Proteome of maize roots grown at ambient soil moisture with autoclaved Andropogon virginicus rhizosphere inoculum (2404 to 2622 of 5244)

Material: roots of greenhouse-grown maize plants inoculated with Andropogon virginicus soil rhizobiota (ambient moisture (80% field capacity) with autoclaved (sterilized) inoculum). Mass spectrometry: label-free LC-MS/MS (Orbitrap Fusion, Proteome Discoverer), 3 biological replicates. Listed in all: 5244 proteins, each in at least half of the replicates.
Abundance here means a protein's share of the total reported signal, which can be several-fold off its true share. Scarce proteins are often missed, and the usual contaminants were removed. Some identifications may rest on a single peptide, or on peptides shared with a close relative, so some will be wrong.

2404. B6TCV6, submitted name: ATP binding protein | 31 ppm
2405. B6THW6, submitted name: Huntingtin interacting protein K | 31 ppm
2406. LOC100282771, RRM domain-containing protein | 31 ppm
2407. B6UDY9, Nucleolar protein 10 | 31 ppm
2408. ZEAMMB73_Zm00001d024301, AICAR transformylase | 31 ppm
2409. ZmpDCT3, submitted name: Plastidic general dicarboxylate transporter | 31 ppm
2410. ZEAMMB73_Zm00001d020175, submitted name: Proton pump-interactor 1 | 31 ppm
2411. ZEAMMB73_Zm00001d007942, submitted name: Phosphatidylinositol 345-trisphosphate 3-phosphatase and protein-tyrosine-phosphatase PTEN2A | 31 ppm
2412. LOC100280577, 40S ribosomal protein S24 | 31 ppm
2413. LOC100274281, RNA helicase | 31 ppm
2414. B6T5J4, submitted name: Ran GTPase activating protein | 31 ppm
2415. USP, submitted name: Ethylene response protein | 31 ppm
2416. LOC103641204, submitted name: Regulator of Vps4 activity in the MVB pathway protein | 31 ppm
2417. ZEAMMB73_Zm00001d051457, Ste24 endopeptidase | 31 ppm
2418. ND5, NADH-ubiquinone oxidoreductase chain 5 | 31 ppm
2419. LOC100282201, Ribulose-phosphate 3-epimerase | 31 ppm
2420. CCT1_0, submitted name: Choline-phosphate cytidylyltransferase 1 | 31 ppm
2421. At5g10770_0, submitted name: Aspartyl protease family protein | 31 ppm
2422. SDP6, Glycerol-3-phosphate dehydrogenase | 31 ppm
2423. Os03g0268000_0, Serine/threonine-protein phosphatase | 30 ppm
2424. LOC100382050, Molybdopterin molybdenumtransferase | 30 ppm
2425. C0PA83, Protein-methionine-S-oxide reductase | 30 ppm
2426. LOC100280270, Alkaline/neutral invertase | 30 ppm
2427. Os10g0521000, Trehalase | 30 ppm
2428. PLS1_0, 1-acylglycerol-3-phosphate O-acyltransferase | 30 ppm
2429. LOC100194355, submitted name: NAD(P)-binding Rossmann-fold superfamily protein | 30 ppm
2430. ZEAMMB73_Zm00001d021730, submitted name: USP family protein | 30 ppm
2431. ZEAMMB73_Zm00001d025921, submitted name: L-type lectin-domain containing receptor kinase V.9 | 30 ppm
2432. B4G250, SHSP domain-containing protein | 30 ppm
2433. ATM_1, submitted name: Serine/threonine-protein kinase ATM | 30 ppm
2434. LOC100281179, submitted name: Anthocyanin 5-aromatic acyltransferase | 30 ppm
2435. ZEAMMB73_Zm00001d021966, submitted name: SUMO-activating enzyme subunit 2 | 30 ppm
2436. LOC100191237, Lactoylglutathione lyase | 30 ppm
2437. Zm00014a_004834, Serine/threonine protein phosphatase 2A regulatory subunit | 30 ppm
2438. B4FCX7, PHB domain-containing protein | 30 ppm
2439. ZEAMMB73_Zm00001d002246, submitted name: Polyketide synthesis homolog1 | 30 ppm
2440. ZEAMMB73_Zm00001d003257, submitted name: 26S proteasome non-ATPase regulatory subunit 6 | 30 ppm
2441. LOC103646447, submitted name: Subtilisin-like protease SBT1.9 | 30 ppm
2442. At1g09580_2, submitted name: Transmembrane emp24 domain-containing protein p24delta3 | 30 ppm
2443. B6SXE9, submitted name: Chemocyanin | 30 ppm
2444. LOC100279323, submitted name: Protein FREE1 | 30 ppm
2445. B6T428, Succinate--CoA ligase | 30 ppm
2446. ZEAMMB73_Zm00001d010522, submitted name: ATP-dependent zinc metalloprotease FTSH 10 mitochondrial | 30 ppm
2447. LOC103643245, Component of oligomeric Golgi complex 3 | 30 ppm
2448. A0A317Y1V2, submitted name: U4/U6 small nuclear ribonucleoprotein PRP4-like protein | 30 ppm
2449. LOC103626734, UDP-glucose-fructose-phosphate glucosyltransferase | 30 ppm
2450. HVA22_3, HVA22-like protein | 30 ppm
2451. A0A3L6EAK4, submitted name: Protein CELLULOSE SYNTHASE INTERACTIVE 1 | 30 ppm
2452. CYP51_5, submitted name: Obtusifoliol 14-alpha demethylase | 30 ppm
2453. LOC100284756, submitted name: Ras-related protein RABA1f | 30 ppm
2454. APRL1, submitted name: Adenosine 5'-phosphosulfate reductase 1 | 30 ppm
2455. B4FN63, Ferredoxin--NADP reductase, chloroplastic | 30 ppm
2456. A0A097PT11, Component of oligomeric Golgi complex 7 | 30 ppm
2457. ZEAMMB73_Zm00001d047217, Hydroxyisourate hydrolase | 30 ppm
2458. ZEAMMB73_Zm00001d014037, submitted name: Serine/threonine protein phosphatase 2A regulatory subunit B''alpha | 30 ppm
2459. LOC542354, Receptor-like serine/threonine-protein kinase | 30 ppm
2460. LOC100273481, Abhydrolase_3 domain-containing protein | 30 ppm
2461. NFYC6_3, submitted name: Nuclear transcription factor Y subunit C-6 | 30 ppm
2462. B6T460, submitted name: Gibberellin receptor GID1L2 | 30 ppm
2463. ZEAMMB73_Zm00001d050666, Thioredoxin-dependent peroxiredoxin | 30 ppm
2464. PRA1F2_1, PRA1 family protein | 29 ppm
2465. LOC100284626, Secretory carrier-associated membrane protein | 29 ppm
2466. ACT1, Actin-1 | 29 ppm
2467. B6TJT2, submitted name: Auxin-induced protein PCNT115 | 29 ppm
2468. LOC100194134, submitted name: p-loop containing nucleoside triphosphate hydrolase superfamily protein | 29 ppm
2469. ZEAMMB73_Zm00001d047218, submitted name: Cytochrome c oxidase subunit 6b-1 | 29 ppm
2470. GB210_1, submitted name: Nuclear pore complex protein GP210 | 29 ppm
2471. Zm00014a_017028, Metaxin | 29 ppm
2472. B6TB26, Glucose-6-phosphate 1-epimerase | 29 ppm
2473. LOC118476746, submitted name: ABC transporter B family member 15 | 29 ppm
2474. B6U285, RRM domain-containing protein | 29 ppm
2475. CINV1_3, Alkaline/neutral invertase | 29 ppm
2476. THRC_0, Threonine synthase | 29 ppm
2477. LOC103634613, submitted name: ABC transporter B family member 25 mitochondrial | 29 ppm
2478. LOC100272363, submitted name: Putative 2-oxoglutarate-dependent dioxygenase AOP1 | 29 ppm
2479. XDH, submitted name: Xanthine dehydrogenase | 29 ppm
2480. LOC100276085, Uncharacterized protein | 29 ppm
2481. SBT1.8_3, submitted name: Subtilisin-like protease SBT1.8 | 29 ppm
2482. LOC103642659, submitted name: FK506-binding protein 2-1 | 29 ppm
2483. PLP1_3, Patatin | 29 ppm
2484. LOC100282523, Calcyclin-binding protein | 29 ppm
2485. B6T6N6, submitted name: 16.9 kDa class I heat shock protein 1 | 29 ppm
2486. SRG1_4, submitted name: Protein SRG1 | 29 ppm
2487. LOC100283485, Proteasome subunit beta | 29 ppm
2488. LOC100193896, Epimerase domain-containing protein | 29 ppm
2489. B6TD25, Phosphomevalonate kinase | 29 ppm
2490. LOC100192009, submitted name: Adaptin ear-binding coat-associated protein 2 | 29 ppm
2491. SGPP_1, submitted name: Haloacid dehalogenase-like hydrolase domain-containing protein Sgpp | 29 ppm
2492. ZEAMMB73_Zm00001d052660, submitted name: Outer envelope protein 64 chloroplastic | 29 ppm
2493. ZEAMMB73_Zm00001d014294, Acetyl-CoA carboxylase | 29 ppm
2494. A0A317Y157, submitted name: Uncharacterized protein | 29 ppm
2495. VPS11, Vacuolar protein sorting-associated protein 11 homolog | 29 ppm
2496. PGKH_1, Phosphoglycerate kinase | 29 ppm
2497. ZEAMMB73_Zm00001d031543, Calcium-transporting ATPase | 29 ppm
2498. TAF15B_0, submitted name: Transcription initiation factor TFIID subunit 15b | 29 ppm
2499. LOC100284177, submitted name: Threonine endopeptidase | 29 ppm
2500. LOC100283093, PKS_ER domain-containing protein | 29 ppm
2501. ZCN8, submitted name: ZCN8 | 29 ppm
2502. LOC100280256, submitted name: Ankyrin-1 | 29 ppm
2503. B6TXL9, Pyruvate decarboxylase | 29 ppm
2504. DHAR2_4, submitted name: Glutathione S-transferase DHAR2 | 28 ppm
2505. LOC100381531, Polyadenylate-binding protein | 28 ppm
2506. LOC103629212, submitted name: E3 UFM1-protein ligase 1-like protein | 28 ppm
2507. copz1, Coatomer subunit zeta | 28 ppm
2508. B6TED9, submitted name: 14-3-3-like protein | 28 ppm
2509. LOC542630, Glutathione transferase | 28 ppm
2510. A0A317Y7P3, submitted name: Thaumatin-like pathogenesis-related protein 3 | 28 ppm
2511. AKR1_0, submitted name: Putative aldo-keto reductase 1 | 28 ppm
2512. ZEAMMB73_Zm00001d034949, submitted name: GTP-binding protein homolog1 | 28 ppm
2513. LOC100273137, Protein MEMO1 | 28 ppm
2514. LOC100279928, Dolichyl-diphosphooligosaccharide--protein glycosyltransferase subunit 2 | 28 ppm
2515. LOC100382329, Dirigent protein | 28 ppm
2516. SPMS_1, submitted name: Spermine synthase | 28 ppm
2517. LOC100272455, submitted name: Calmodulin | 28 ppm
2518. B4FSR0, PKS_ER domain-containing protein | 28 ppm
2519. BC1, COBRA-like protein | 28 ppm
2520. A0A317Y7Z4, submitted name: SEC1 family transport protein SLY1 | 28 ppm
2521. B6TUJ7, DUF2012 domain-containing protein | 28 ppm
2522. Zm00014a_043195, submitted name: Clavaminate synthase-like protein | 28 ppm
2523. LOC100273379, submitted name: Reactive Intermediate Deaminase A chloroplastic | 28 ppm
2524. ZEAMMB73_Zm00001d034346, submitted name: Accelerated cell death 11 | 28 ppm
2525. CK1, submitted name: CDPK protein | 28 ppm
2526. LOC100284284, submitted name: SUMO-activating enzyme subunit 1B-2 | 28 ppm
2527. LOC100191148, submitted name: Protein SCO1 homolog 1 mitochondrial | 28 ppm
2528. clpP, ATP-dependent Clp protease proteolytic subunit | 28 ppm
2529. B6TIW9, submitted name: COP9 signalosome complex subunit 2 | 28 ppm
2530. Zm00014a_015468, submitted name: Eukaryotic translation initiation factor 4G | 28 ppm
2531. LOC100282410, submitted name: Signal recognition particle 19 kDa protein | 28 ppm
2532. Os12g0429200_2, submitted name: Beta-galactosidase 15 | 28 ppm
2533. LOC100283666, submitted name: Cytochrome P450 71A26 | 28 ppm
2534. LOC100282805, submitted name: Ubiquitin fusion degradation 1 | 28 ppm
2535. LOC111589728, submitted name: Calcium-dependent lipid-binding (CaLB domain) family protein | 28 ppm
2536. ZEAMMB73_Zm00001d039768, submitted name: Acyl-coenzyme A oxidase 4 peroxisomal | 28 ppm
2537. ZEAMMB73_Zm00001d015986, submitted name: Isochorismatase family protein rutB | 28 ppm
2538. B6UEQ5, submitted name: Vacuolar sorting receptor 7 | 28 ppm
2539. LOC100383760, Uncharacterized protein | 28 ppm
2540. OEP80_0, submitted name: Outer envelope protein 80, chloroplastic | 28 ppm
2541. B6UFZ9, submitted name: Mitochondrial glycoprotein | 27 ppm
2542. B6SN91, submitted name: Early nodulin-like protein 3 | 27 ppm
2543. ZEAMMB73_Zm00001d012159, submitted name: Beta-glucosidase 42 | 27 ppm
2544. ZEAMMB73_Zm00001d041620, CTP synthase | 27 ppm
2545. TUFB1_1, Elongation factor Tu | 27 ppm
2546. ZEAMMB73_Zm00001d041778, AP complex subunit sigma | 27 ppm
2547. ACO35, submitted name: 1-aminocyclopropane-1-carboxylate oxidase 1 | 27 ppm
2548. LOC100383579, submitted name: 2-oxoglutarate dehydrogenase E1 component | 27 ppm
2549. Zm00014a_001105, Eukaryotic translation initiation factor 2A | 27 ppm
2550. LOC100282941, submitted name: Glycosyltransferase family 61 protein | 27 ppm
2551. B6SYW6, Uncharacterized protein | 27 ppm
2552. B6TNW1, submitted name: Ubiquitin-like protein 5 | 27 ppm
2553. ZEAMMB73_Zm00001d039460, Translation machinery-associated protein 22 | 27 ppm
2554. LOC100193263, 40S ribosomal protein S26 | 27 ppm
2555. LOC103636185, submitted name: Glutamate synthase 1 | 27 ppm
2556. C0PEM3, Glucan endo-1,3-beta-D-glucosidase | 27 ppm
2557. LOC100284187, Inorganic diphosphatase | 27 ppm
2558. TPS7_1, Trehalose-phosphatase | 27 ppm
2559. Mindy1_0, submitted name: Ubiquitin carboxyl-terminal hydrolase MINDY-1 | 27 ppm
2560. LOC100284604, Nicalin | 27 ppm
2561. B6UF37, Costars domain-containing protein | 27 ppm
2562. LOC100217123, Dolichyl-diphosphooligosaccharide--protein glycotransferase | 27 ppm
2563. ZEAMMB73_Zm00001d026532, submitted name: Protein RCC2 | 27 ppm
2564. LOC732776, submitted name: Putative oxidoreductase, aldo/keto reductase family protein | 27 ppm
2565. ZEAMMB73_Zm00001d045610, Homogentisate 1,2-dioxygenase | 27 ppm
2566. B4FCR0, Uncharacterized protein | 27 ppm
2567. LOC100281203, DAO domain-containing protein | 27 ppm
2568. LOC100191629, Methionine aminopeptidase 2 | 27 ppm
2569. B6T7B6, submitted name: Glutathione S-transferase, C-terminal-like | 27 ppm
2570. ZEAMMB73_Zm00001d025453, submitted name: Protein TIC 40 chloroplastic | 27 ppm
2571. B6UBK0, submitted name: Nicotiana lesion-inducing like | 27 ppm
2572. ZEAMMB73_Zm00001d032597, submitted name: Nucleic acid binding protein | 27 ppm
2573. B6U0V6, submitted name: Endoplasmin | 27 ppm
2574. LOC100285257, submitted name: 60S ribosomal protein L27a-2 | 27 ppm
2575. ZEAMMB73_Zm00001d013076, submitted name: 60S ribosomal protein L4-1 | 26 ppm
2576. ZEAMMB73_Zm00001d049507, submitted name: NADH dehydrogenase [ubiquinone] iron-sulfur protein 6 mitochondrial | 26 ppm
2577. Zm00014a_021120, Inorganic diphosphatase | 26 ppm
2578. vip3, Prefoldin subunit 4 | 26 ppm
2579. PYD3, submitted name: Beta-ureidopropionase | 26 ppm
2580. ZEAMMB73_Zm00001d017197, Sister chromatid cohesion protein PDS5 B-B | 26 ppm
2581. LOC103654226, submitted name: YbaK/aminoacyl-tRNA synthetase-associated domain | 26 ppm
2582. ZEAMMB73_Zm00001d033788, submitted name: Anthranilate synthase beta subunit 1 chloroplastic | 26 ppm
2583. Zm00014a_000516, Uncharacterized protein | 26 ppm
2584. AAE18, submitted name: Putative acyl-activating enzyme 18, peroxisomal | 26 ppm
2585. LOC100285821, submitted name: Polyadenylate-binding protein RBP47B | 26 ppm
2586. LOC100216902, submitted name: Palmitoyl-protein thioesterase 1 | 26 ppm
2587. ZEAMMB73_Zm00001d045905, Uncharacterized protein | 26 ppm
2588. C4J673, Malate dehydrogenase | 26 ppm
2589. naat-A_3, submitted name: Nicotianamine aminotransferase A | 26 ppm
2590. ZEAMMB73_Zm00001d053453, Phosphoenolpyruvate carboxylase | 26 ppm
2591. LOC100283358, submitted name: Phosphosulfolactate synthase-related protein | 26 ppm
2592. LOC100037784, submitted name: PTI1-like tyrosine-protein kinase 3 | 26 ppm
2593. HVA22F_1, HVA22-like protein | 26 ppm
2594. ZEAMMB73_Zm00001d012391, Delta-1-pyrroline-5-carboxylate synthase | 26 ppm
2595. B6SKS2, CN hydrolase domain-containing protein | 26 ppm
2596. PPDK1, Pyruvate, phosphate dikinase | 26 ppm
2597. A0A3L6GAK3, Eukaryotic translation initiation factor 4C | 26 ppm
2598. ZEAMMB73_Zm00001d031204, submitted name: Alpha/beta-Hydrolases superfamily protein | 26 ppm
2599. LOC100276530, submitted name: Protein MODIFIER OF SNC1 11 | 26 ppm
2600. B6UE18, submitted name: Auxin-binding protein 4 | 26 ppm
2601. Zm00014a_008736, Myb_DNA-bind_3 domain-containing protein | 26 ppm
2602. LOC100283604, Protein kinase domain-containing protein | 26 ppm
2603. ZEAMMB73_Zm00001d016551, submitted name: Leucine aminopeptidase 2 chloroplastic | 26 ppm
2604. C0PIY8, Pectin lyase-like superfamily protein | 26 ppm
2605. LOC100304167, Acyl carrier protein | 26 ppm
2606. A0A317Y8G2, Ubiquitin | 26 ppm
2607. B6STE5, Peptidylprolyl isomerase | 26 ppm
2608. B6STR1, submitted name: dTDP-4-dehydrorhamnose reductase | 26 ppm
2609. LOC100283217, submitted name: ATFP4 | 26 ppm
2610. LOC100277079, submitted name: Calcium-binding EF-hand family protein | 26 ppm
2611. THI1, Thiamine thiazole synthase, chloroplastic | 26 ppm
2612. ZEAMMB73_Zm00001d018628, Dirigent protein | 26 ppm
2613. LOC100191194, submitted name: Acid phosphatase 1 | 26 ppm
2614. LOC100502273, submitted name: Ras-related protein18A1 | 26 ppm
2615. Q6B7Q9, submitted name: RuBisCo subunit binding-protein beta subunit | 26 ppm
2616. LOC541831, Glutathione transferase | 26 ppm
2617. SGPP_0, submitted name: Haloacid dehalogenase-like hydrolase domain-containing protein Sgpp | 26 ppm
2618. B6TSD1, Uncharacterized protein | 26 ppm
2619. Zm00014a_037124, submitted name: Pentatricopeptide repeat-containing protein | 26 ppm
2620. LOC100276173, submitted name: Putative methyltransferase | 26 ppm
2621. TUBB2, Tubulin beta-2 chain | 25 ppm
2622. LOC100382756, submitted name: Transducin/WD40 repeat-like superfamily protein | 25 ppm